CELE_Y111B2A.12 – WD_REPEATS_REGION domain-containing protein in Caenorhabditis elegans

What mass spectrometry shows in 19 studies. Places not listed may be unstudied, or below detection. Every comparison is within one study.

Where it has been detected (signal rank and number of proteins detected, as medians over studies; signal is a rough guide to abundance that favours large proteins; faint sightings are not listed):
adult worm | rank 180 of 2100 (1 study)
whole body | rank 1800 of 5100 (5 studies, 1200 to 1900)
young adult | rank 1900 of 5200 (2 studies, 1200 to 2600)
gonad | rank 1600 of 2500 (1 study)
whole organism | rank 2200 of 4100 (6 studies, 600 to 2800)
whole animal | rank 2400 of 5000 (3 studies, 1600 to 2400)

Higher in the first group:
ncl-1 RNAi vs control RNAi at adult day 2 — whole adult Caenorhabditis elegans worms fed E. coli HT115 — 2.3x (n=5)
ncl-1 RNAi vs control RNAi at adult day 6 — whole adult Caenorhabditis elegans worms fed E. coli HT115 — 2.3x (n=5)
ncl-1 RNAi vs control RNAi at adult day 12 — whole adult Caenorhabditis elegans worms fed E. coli HT115 — 2.2x (n=5)

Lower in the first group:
day 6 vs day 0, wild type — insoluble protein aggregates from Caenorhabditis elegans — 1.5x (n=3)